Title: LPC 30:0

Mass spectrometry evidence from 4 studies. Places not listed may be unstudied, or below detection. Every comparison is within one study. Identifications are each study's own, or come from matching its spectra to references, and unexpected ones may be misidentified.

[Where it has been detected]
- blood (Homo sapiens) — 1 study
- heart (Mus musculus) — 1 study
- pancreatic tumor cancer cells (Mus musculus) — 1 study
- brain (Mus musculus) — 1 study